**Homo sapiens Chloride intracellular channel protein 1 (CLIC1) (entries 1 to 294 of 1474)**

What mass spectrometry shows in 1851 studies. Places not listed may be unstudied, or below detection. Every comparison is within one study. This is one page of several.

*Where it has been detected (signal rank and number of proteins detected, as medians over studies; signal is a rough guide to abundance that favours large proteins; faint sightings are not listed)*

• lung microvascular endothelial cells; #12 of 4600 (1 study)
• DU145 cells; #32 of 6200 (2 studies, 25 to 38)
• Merkel cell carcinoma xenograft tumor (Homo sapiens with Mus musculus); #43 of 11000 (1 study)
• SW1990 cells; #36 of 7000 (1 study)
• THP-1 cells (Homo sapiens with Mycobacterium marinum); #26 of 3100 (1 study)
• LPS141 cells; #41 of 6600 (1 study)
• H1299 cells; #44 of 7300 (3 studies, 35 to 61)
• intestinal organoid monolayers (Homo sapiens with microbial community); #44 of 6300 (1 study)
• olfactory neuroepithelial cells; #30 of 2900 (1 study)
• LP-1 cells; #50 of 8100 (1 study)
• THP-1 cells (Homo sapiens with Semliki Forest virus); #39 of 4900 (1 study)
• SNU-387 cells; #45 of 6300 (2 studies, 36 to 54)
• triple-negative breast cancer cells; #27 of 2300 (1 study)
• pancreatic ductal adenocarcinoma xenograft (Homo sapiens with Mus musculus); #31 of 2800 (1 study)
• K562 cells; #46 of 5900 (24 studies, middle half 24 to 87)
• leukemic stem/progenitor cells; #59 of 7800 (1 study)
• THP-1 cells; #45 of 4400 (19 studies, middle half 32 to 76)
• liver metastasis; #57 of 7000 (1 study)
• limbal epithelial stem cells; #44 of 4100 (1 study)
• OVCAR-8 cells; #54 of 6000 (3 studies, 49 to 350)
• gingival fibroblasts (Homo sapiens with Human alphaherpesvirus 1); #51 of 5200 (1 study)
• dental pulp stem cells; #47 of 4400 (1 study)
• RCC4 cells; #57 of 6300 (1 study)
• H441 cells; #63 of 7600 (3 studies, 38 to 270)
• HMEC-1 cells; #42 of 3300 (1 study)
• lymphoma cell lines; #73 of 9100 (1 study)
• OPM-2 cells; #69 of 8100 (1 study)
• kidney endothelial cells; #71 of 8500 (1 study)
• iPSC-derived endothelial cells; #64 of 6700 (1 study)
• AsPC-1 cells; #50 of 4000 (3 studies, 40 to 55)
• lung endothelial cells; #74 of 8500 (1 study)
• cultured breast cell line; #67 of 6900 (1 study)
• macrophages; #48 of 3600 (2 studies, 48 to 49)
• brain endothelial cells; #76 of 8500 (1 study)
• EGI-1 cells; #65 of 5800 (1 study)
• SK-HEP-1 cells; #52 of 3600 (1 study)
• liver endothelial cells; #80 of 8400 (1 study)
• mature monocyte-derived dendritic cells (Homo sapiens with human herpesvirus 1); #54 of 3800 (1 study)
• HCT-15 cells; #68 of 5900 (2 studies, 19 to 120)
• MV4-11 cells; #70 of 6300 (6 studies, 44 to 120)
• BJ-5ta cells; #71 of 6400 (1 study)
• PSN1 cells; #84 of 8900 (1 study)
• patient-derived tumoroids; #73 of 6600 (1 study)
• blood outgrowth endothelial cells; #83 of 8300 (1 study)
• cardiac endothelial cells; #84 of 8400 (1 study)
• HGEK-16 gingival keratinocytes (Homo sapiens with Aggregatibacter aphrophilus); #53 of 3300 (1 study)
• PL45 cells; #46 of 2500 (1 study)
• cholangiocytes; #80 of 7500 (1 study)
• head and neck squamous cell carcinoma tumor; #90 of 9200 (1 study)
• MOLM-13 cells; #66 of 4800 (4 studies, 56 to 170)
• OE19 cells; #54 of 3200 (1 study)
• HGEK-16 gingival keratinocytes; #53 of 3100 (1 study)
• CFPAC-1 cells; #46 of 2200 (2 studies, 41 to 50)
• microglia; #83 of 7200 (1 study)
• SKM-1 cells; #76 of 6000 (1 study)
• platelets; #55 of 3100 (7 studies, 35 to 75)
• OCI cells; #53 of 2900 (1 study)
• placenta barrier model; #83 of 7000 (1 study)
• ES-2 cells; #69 of 4800 (1 study)
• HEL cells; #74 of 5500 (1 study)
• skin mast cells; #54 of 2900 (1 study)
• Panc 10.05 cells; #74 of 5500 (1 study)
• neuroepithelial stem cells; #57 of 3200 (1 study)
• bone marrow leukemic blasts; #47 of 2200 (1 study)
• HFFF-TERT fibroblasts (Homo sapiens with human cytomegalovirus); #77 of 5800 (1 study)
• colorectal adenoma; #74 of 5200 (2 studies, 67 to 80)
• iPSC-derived macrophages; #69 of 4500 (4 studies, 58 to 180)
• mobilized peripheral blood CD34+ cells; #94 of 8300 (1 study)
• KGN cells; #66 of 4100 (3 studies, 57 to 170)
• white blood cells; #48 of 2100 (2 studies, 37 to 58)
• SW1463 cells; #96 of 8600 (1 study)
• mature monocyte-derived dendritic cells (Homo sapiens with human herpesvirus 2); #65 of 3800 (1 study)
• NCI-H23 cells; #78 of 5400 (2 studies, 37 to 120)
• EOL-1 cells; #81 of 5900 (1 study)
• CD4+ CAR-T cells; #76 of 5100 (1 study)
• CD8+ CAR-T cells; #85 of 6400 (1 study)
• HUVEC; #83 of 6000 (7 studies, 51 to 250)
• IGROV1 cells; #77 of 5200 (1 study)
• A1847 cells; #71 of 4400 (1 study)
• jejunal enteroids; #88 of 6700 (1 study)
• NCI-H2030 cells; #80 of 5600 (2 studies, 63 to 98)
• SW48 cells; #63 of 3400 (1 study)
• MM.1S cells; #82 of 5600 (8 studies, middle half 52 to 140)
• hTERT RPE-1 cells; #92 of 7100 (3 studies, 58 to 170)
• HUVEC-CS cells; #84 of 5900 (1 study)
• HPAF-II cells; #57 of 2700 (3 studies, 15 to 93)
• WM239A cells; #93 of 7200 (1 study)
• C3A cells; #65 of 3400 (1 study)
• PLB-985 cells; #86 of 5900 (1 study)
• adipose tissue mast cells; #61 of 3000 (1 study)
• choroid plexus organoids; #89 of 6300 (1 study)
• CD8+ T cell clones; #60 of 2800 (1 study)
• memory T cells; #84 of 5500 (1 study)
• OCI-AML2 cells; #82 of 5200 (2 studies, 45 to 120)
• chronic lymphocytic leukemia cells; #70 of 3800 (3 studies, 67 to 120)
• CD34+ hematopoietic stem/progenitor cells; #95 of 7000 (1 study)
• colon cancer cells; #89 of 6100 (1 study)
• bone marrow mesenchymal progenitor cells; #67 of 3500 (1 study)
• MM6 cells; #88 of 5900 (1 study)
• MDA-MB-231-LM2 cells; #86 of 5600 (1 study)
• 3D intestinal model; #38 of 1100 (1 study)
• circulating osteoprogenitor cells; #62 of 2900 (1 study)
• Caco-2 cells; #78 of 4500 (7 studies, 42 to 660)
• lentoid bodies; #110 of 8700 (1 study)
• epithelial cells; #63 of 2900 (1 study)
• monocytes (Homo sapiens with Zika virus); #63 of 2800 (1 study)
• PANC-1 cells; #73 of 3800 (10 studies, middle half 58 to 110)
• monocyte-derived mature dendritic cells (Homo sapiens with Human alphaherpesvirus 2); #74 of 3900 (1 study)
• peripheral blood leukocytes; #76 of 4100 (1 study)
• SUIT-2.028 cells; #50 of 1700 (1 study)
• HGEK-16 gingival keratinocytes (Homo sapiens with Aggregatibacter actinomycetemcomitans); #69 of 3300 (1 study)
• Huh-7 Lunet cells; #63 of 2700 (1 study)
• UT-7 cells; #93 of 5900 (1 study)
• mature monocyte-derived dendritic cells; #75 of 3800 (1 study)
• 3D intestinal model (Homo sapiens with Entamoeba histolytica); #43 of 1200 (1 study)
• endometrium; #77 of 4000 (1 study)
• OCI-AML3 cells; #81 of 4300 (3 studies, 45 to 120)
• RPTEC/TERT1 cells; #72 of 3300 (2 studies, 67 to 76)
• LS1034 cells; #110 of 7900 (1 study)
• pancreatic duct-like organoids; #90 of 5200 (2 studies, 76 to 100)
• HGEK-16 gingival keratinocytes (Homo sapiens with Aggregatibacter aphrophilus with Aggregatibacter actinomycetemcomitans); #72 of 3300 (1 study)
• 1321N1 cells; #130 of 11000 (1 study)
• bone marrow; #78 of 3800 (2 studies, 77 to 78)
• blood platelets; #55 of 1900 (3 studies, 47 to 110)
• pancreatic cancer cell lines; #75 of 3500 (1 study)
• SNU-475 cells; #41 of 1000 (1 study)
• N/TERT keratinocytes; #88 of 4700 (1 study)
• monocyte-derived mature dendritic cells (Homo sapiens with Human alphaherpesvirus 1); #81 of 3900 (1 study)
• vertebra bone marrow; #96 of 5400 (1 study)
• air-liquid interface bronchial epithelial cultures (Homo sapiens with Rhinovirus C); #57 of 1900 (1 study)
• hCMEC/D3 cells; #97 of 5500 (2 studies, 83 to 110)
• cultured cancer cells; #120 of 8300 (1 study)
• nasal epithelium ALI culture; #87 of 4300 (1 study)
• HepG2 cells; #100 of 5700 (22 studies, middle half 70 to 210)
• T24 cells; #74 of 3000 (3 studies, 53 to 110)
• monocytes; #73 of 2900 (4 studies, 53 to 100)
• enteroids; #110 of 6300 (1 study)
• monocyte-derived mature dendritic cells; #85 of 3900 (1 study)
• pelvis bone marrow; #100 of 5500 (1 study)
• neural stem cells; #130 of 8400 (2 studies, 78 to 170)
• peripheral blood leukemia cells; #100 of 5600 (3 studies, 67 to 160)
• PL-21 cells; #100 of 5700 (1 study)
• SUIT-2 cells; #66 of 2300 (2 studies, 63 to 70)
• brain microvascular endothelial cells; #97 of 4900 (5 studies, 81 to 130)
• AGS cells; #100 of 5300 (3 studies, 97 to 130)
• MEG-01 cells; #120 of 7300 (2 studies, 41 to 200)
• HFF-1 cells; #96 of 4700 (4 studies, 78 to 210)
• Mono-Mac-6 cells; #110 of 6000 (1 study)
• aortic endothelial cells; #110 of 6100 (2 studies, 84 to 140)
• gastric cancer cell lines; #120 of 7500 (1 study)
• KURAMOCHI cells; #100 of 5100 (1 study)
• AC16 cells; #110 of 6500 (2 studies, 93 to 130)
• HSB-2 cells; #82 of 3300 (1 study)
• iPSC-derived myoblasts; #110 of 5700 (1 study)
• HFF-1 cells (Homo sapiens with Monkeypox virus); #79 of 3000 (1 study)
• CaOV3 cells; #100 of 5000 (1 study)
• low-grade serous ovarian carcinoma cell lines; #110 of 5500 (1 study)
• SU-DIPGXIII cells; #74 of 2600 (1 study)
• keratinocytes; #92 of 4100 (6 studies, 71 to 440)
• THP-1 macrophages; #82 of 3200 (11 studies, middle half 49 to 110)
• GAMG cells; #120 of 7000 (2 studies, 82 to 160)
• glioma stem cells; #120 of 7000 (3 studies, 96 to 140)
• bone marrow stromal stem cells; #89 of 3700 (1 study)
• MUTZ-3 cells; #95 of 4200 (1 study)
• iPSC-derived midbrain dopaminergic neurons; #120 of 6800 (2 studies)
• KG-1 cells; #120 of 6000 (1 study)
• Caki-2 cells; #68 of 2100 (2 studies, 55 to 81)
• NB4 cells; #110 of 4900 (2 studies, 98 to 110)
• SW480 cells; #120 of 6500 (9 studies, middle half 100 to 180)
• SaOS-2 cells; #110 of 5400 (2 studies, 53 to 170)
• MDA-MB-231 cells; #100 of 4100 (40 studies, middle half 60 to 170)
• skull bone marrow; #100 of 4300 (1 study)
• RPMI-8226 cells; #110 of 4900 (3 studies, 46 to 320)
• LOUCY cells; #94 of 3600 (1 study)
• liver sinusoidal endothelial cells; #130 of 6800 (1 study)
• vertebra; #120 of 5700 (1 study)
• adipose-derived stem cells; #87 of 3100 (1 study)
• dermal lymphatic endothelial cells; #110 of 4600 (1 study)
• trophectoderm-like cells; #150 of 8600 (1 study)
• AML cells; #120 of 6000 (3 studies, 65 to 200)
• nasal epithelium ALI culture (Homo sapiens with Severe acute respiratory syndrome coronavirus 2); #100 of 4300 (1 study)
• monocyte-derived dendritic cells; #74 of 2100 (1 study)
• THP-1 macrophages (Homo sapiens with Vaccinia virus); #140 of 7200 (1 study)
• HepAD38 cells; #110 of 4400 (1 study)
• HL-60 cells; #110 of 4600 (6 studies, 39 to 240)
• AML blasts; #120 of 5800 (2 studies, 120 to 130)
• trophectoderm stem cells; #90 of 3000 (1 study)
• OE33 cells; #110 of 4600 (2 studies, 100 to 120)
• U-937 cells; #120 of 4900 (7 studies, 19 to 290)
• endothelial colony forming cells; #150 of 8300 (1 study)
• SCC61 cells; #95 of 3300 (1 study)
• BT40 cells; #110 of 4600 (1 study)
• HCC1937 cells; #110 of 4100 (1 study)
• intrahepatic cholangiocarcinoma cell lines; #86 of 2700 (1 study)
• MFM223 and MDA-MB-231 cells; #140 of 6900 (1 study)
• KG-1a cells; #130 of 6000 (1 study)
• SW620 cells; #120 of 5000 (6 studies, 71 to 160)
• ML-2 cells; #130 of 5800 (1 study)
• hTERT-BJ-5ta fibroblasts; #81 of 2300 (1 study)
• KBM-7 cells; #150 of 7500 (1 study)
• astrocytes; #110 of 4000 (3 studies, 80 to 570)
• monocyte-derived macrophages; #100 of 3400 (11 studies, middle half 78 to 150)
• NUGC cells; #81 of 2200 (1 study)
• MIA PaCa-2 cells; #120 of 5100 (13 studies, middle half 92 to 150)
• Calu-3 cells (Homo sapiens with Severe acute respiratory syndrome coronavirus 2); #150 of 7400 (4 studies, 14 to 730)
• jejunal mucosa; #140 of 6400 (1 study)
• MKN cells; #82 of 2200 (1 study)
• JHOC-5 cells; #140 of 6900 (2 studies, 60 to 230)
• HPDE cells; #88 of 2500 (1 study)
• ECRF24 cells; #100 of 3300 (1 study)
• pancreatic tumor epithelium; #99 of 3200 (1 study)
• skin organoid epidermis; #150 of 7100 (1 study)
• dermal fibroblasts; #130 of 5300 (10 studies, middle half 110 to 180)
• MDA-MB-468 cells; #130 of 5600 (5 studies, 89 to 180)
• tumor pericytes; #130 of 5600 (1 study)
• SK-MEL-239 cells; #120 of 4700 (1 study)
• tumor-associated macrophages; #120 of 4700 (2 studies, 85 to 160)
• OECM-1 cells; #150 of 6700 (1 study)
• intestinal epithelial cell monolayers; #130 of 5500 (1 study)
• peripheral blood AML blasts; #140 of 5500 (1 study)
• RKO cells; #130 of 5200 (9 studies, middle half 89 to 370)
• induced regulatory T cells; #110 of 3500 (1 study)
• CD8+ T cells; #84 of 2100 (5 studies, 52 to 140)
• SK-MEL-147 cells; #160 of 8000 (1 study)
• epidermal keratinocytes; #100 of 2900 (3 studies, 91 to 1100)
• lymph node; #83 of 2000 (1 study)
• HEK293 Flp-In cells; #170 of 8400 (1 study)
• pancreatic stellate cells; #95 of 2600 (2 studies, 77 to 110)
• KM12SM cells; #150 of 6700 (1 study)
• PC-3 cells; #140 of 5800 (10 studies, middle half 100 to 220)
• colorectal tumor; #120 of 4000 (5 studies, 97 to 130)
• HCA2 fibroblasts; #84 of 2000 (1 study)
• LS180 cells; #200 of 11000 (1 study)
• Huh7 cells (Homo sapiens with Poliovirus); #81 of 1800 (1 study)
• HT-1080 cells; #140 of 5000 (5 studies, 83 to 370)
• epidermis of skin equivalent; #120 of 3700 (1 study)
• myoblasts; #100 of 2700 (2 studies, 87 to 110)
• RPE1 cells; #100 of 3000 (6 studies, 69 to 200)
• Flp-In 293 cells; #170 of 7700 (1 study)
• H1688 cells; #90 of 2200 (1 study)
• BEAS-2B cells; #97 of 2500 (3 studies, 75 to 160)
• skin fibroblasts; #120 of 3900 (10 studies, middle half 69 to 160)
• Hs68 cells; #66 of 1200 (1 study)
• colon goblet cells; #160 of 6800 (1 study)
• myoblasts (Homo sapiens with Zika virus); #110 of 3300 (1 study)
• HT-29 cells; #170 of 7100 (6 studies, 55 to 1200)
• SeAx cells; #120 of 3500 (1 study)
• activated CD4+ T cells; #120 of 3400 (1 study)
• cardiac microtissue; #120 of 3300 (1 study)
• EBC-1 cells; #140 of 5000 (2 studies, 96 to 190)
• gastric tumor tissue immune cells; #82 of 1600 (1 study)
• pericytes (Homo sapiens with Severe acute respiratory syndrome coronavirus 2); #160 of 6500 (1 study)
• pancreatic tumor; #150 of 5100 (4 studies, 120 to 320)
• BLM cells; #180 of 7700 (1 study)
• U2OS cells; #140 of 4800 (20 studies, middle half 81 to 230)
• MDA-MB-415 cells; #130 of 4000 (1 study)
• cytotrophoblast progenitor cells; #110 of 2900 (1 study)
• A375R cells; #160 of 5600 (1 study)
• tumor interstitial fluid; #78 of 1400 (2 studies, 74 to 81)
• OV81.2 cells; #180 of 7200 (1 study)
• pelvis; #150 of 5400 (1 study)
• mammary epithelial and breast cancer cell lines; #140 of 4300 (1 study)
• Huh7 cells (Homo sapiens with Zika virus); #89 of 1800 (1 study)
• tonsil; #130 of 3600 (2 studies, 83 to 170)
• SQ20B cells; #120 of 3200 (1 study)
• naive B cells; #120 of 3300 (2 studies, 99 to 140)
• myotubes; #110 of 2500 (3 studies, 77 to 180)
• ChiPS4 cells; #130 of 3900 (1 study)
• granulosa cells; #130 of 4000 (4 studies, 96 to 170)
• U1 cells (Homo sapiens with Human immunodeficiency virus 1); #170 of 6400 (1 study)
• bone marrow stromal cells; #110 of 2800 (2 studies, 54 to 170)
• tear fluid and conjunctival cells; #70 of 1100 (1 study)
• cardiac fibroblasts; #120 of 3200 (2 studies, 94 to 150)
• melanoma; #180 of 7300 (3 studies, 59 to 450)
• BJ fibroblasts; #110 of 2500 (1 study)
• H9 embryonic stem cells; #140 of 4600 (1 study)
• DKFZ-BT40 cells; #160 of 5600 (1 study)
• pericytes (Homo sapiens with Human immunodeficiency virus 1 with Severe acute respiratory syndrome coronavirus 2); #180 of 6500 (1 study)
• bone marrow mesenchymal stem cells; #140 of 4000 (3 studies, 21 to 630)
• thymus; #120 of 3100 (1 study)
• HEL92.1.7 cells; #170 of 5800 (1 study)
• HCT116 cells; #160 of 5100 (34 studies, middle half 120 to 210)
• blood neutrophils; #130 of 3500 (10 studies, middle half 110 to 140)
• articular chondrocytes; #140 of 4000 (2 studies, 130 to 160)
• thyroid gland; #140 of 4000 (3 studies, 140 to 310)
• ovarian tumor; #190 of 7300 (3 studies, 95 to 200)
• NT2 cells; #180 of 6100 (2 studies, 160 to 190)
• Huh7 cells; #180 of 6500 (14 studies, middle half 110 to 420)
• PANC-1 and stellate cell co-culture; #110 of 2200 (1 study)
• HPAC cells; #110 of 2400 (3 studies, 82 to 120)
• iPSC-derived astrocytes (Homo sapiens with JC polyomavirus); #200 of 7600 (1 study)
• OVSAHO cells; #160 of 5000 (1 study)
• bronchial epithelial cells (Homo sapiens with Severe acute respiratory syndrome coronavirus 2); #170 of 5400 (1 study)
• LX-2 cells; #200 of 7300 (2 studies, 100 to 290)